## Copper chelation with bathocuproinedisulfonic acid versus vehicle in human NALM6 leukemia cells: polar metabolites

NALM6 B-cell acute lymphoblastic leukemia cells were cultured for 6-8 days with 50 µM bathocuproinedisulfonic acid (BCS), a cell-impermeant chelator that limits copper uptake, or with vehicle. Copper is a cofactor of cytochrome c oxidase (respiratory complex IV). Dihydroorotate dehydrogenase, a step in pyrimidine synthesis, passes electrons to the respiratory chain and so depends on its function.

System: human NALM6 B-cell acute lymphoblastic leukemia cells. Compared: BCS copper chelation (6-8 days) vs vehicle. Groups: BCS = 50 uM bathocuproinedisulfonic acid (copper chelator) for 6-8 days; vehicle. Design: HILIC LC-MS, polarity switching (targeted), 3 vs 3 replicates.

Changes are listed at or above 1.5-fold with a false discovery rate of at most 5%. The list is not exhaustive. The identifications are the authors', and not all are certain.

Of 58 compounds tested, 16 were higher and 12 lower in “BCS” than in “vehicle”.

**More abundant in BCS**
Ureidosuccinic acid: 190x, 3/3 agree; IMP: 43x, 3/3 agree; Glycerol 3-phosphate: 34x, 3/3 agree; Dihydroorotic acid: 27x, 3/3 agree; Saccharopine: 20x, 3/3 agree; Sedoheptulose 7-phosphate: 14x, 3/3 agree; GMP: 6.9x, 3/3 agree; Ribose 5-phosphate: 6.2x, 3/3 agree; AICAR: 5.2x, 3/3 agree; Glucose 6-phosphate: 3.1x, 3/3 agree; Succinic acid: 3x, 3/3 agree; Hexose phosphate: 2.9x, 3/3 agree; Asymmetric dimethylarginine: 2.6x, 3/3 agree; GDP: 2.5x, 3/3 agree; Lysine: 1.7x, 3/3 agree; GTP: 1.6x, 3/3 agree.

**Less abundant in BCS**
Aspartic acid: 15x, 3/3 agree; UDP-GlcNAc: 7x, 3/3 agree; UTP: 5.8x, 3/3 agree; Phosphoenolpyruvic acid: 4.7x, 3/3 agree; CAR 4:0: 4.6x, 3/3 agree; CTP: 4.3x, 3/3 agree; S-Adenosylhomocysteine: 2.6x, 3/3 agree; Malic acid: 2.2x, 3/3 agree.
CDP: 2x, 3/3 agree; UMP: 1.8x, 3/3 agree; Sarcosine: 1.8x, 3/3 agree; N-Acetylglutamine: 1.5x, 3/3 agree.

Ureidosuccinic acid and dihydroorotic acid accumulate while UTP, CTP and UDP-GlcNAc fall, pointing to a block at dihydroorotate dehydrogenase; the fall in aspartic acid also fits impaired respiration. Glycerol 3-phosphate and IMP rise strongly as well.